TGGT1_294620 – Eukaryotic translation initiation factor 3 subunit C in Toxoplasma gondii

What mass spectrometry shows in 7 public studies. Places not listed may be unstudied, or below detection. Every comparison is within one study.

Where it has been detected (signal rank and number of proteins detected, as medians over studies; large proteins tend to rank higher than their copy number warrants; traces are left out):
  tachyzoites	#150 of 4400 (3 studies, 150 to 180)
  cultured cells	#150 of 2600 (1 study)

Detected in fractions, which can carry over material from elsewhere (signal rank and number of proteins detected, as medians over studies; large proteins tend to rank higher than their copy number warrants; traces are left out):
  tachyzoites, cytoskeleton	#140 of 980 (1 study)
  tachyzoites, secreted proteins	#140 of 610 (1 study)

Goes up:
  Toxoplasma gondii infection vs uninfected, in cultured human cells: quantified only in infected (n=6)